## orf19.11069 (RNA methylation protein), Candida albicans

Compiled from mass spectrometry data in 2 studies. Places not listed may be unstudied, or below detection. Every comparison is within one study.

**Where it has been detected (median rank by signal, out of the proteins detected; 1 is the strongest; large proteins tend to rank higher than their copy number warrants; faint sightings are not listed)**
  cultured cells: rank 1300 of 3300 (1 study)
  bone marrow-derived macrophages (Mus musculus with Candida albicans): rank 6100 of 9300 (1 study)

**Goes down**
  Lee medium vs YNB minimal medium — Candida albicans SC5314 cells — 2.9-fold (n=4)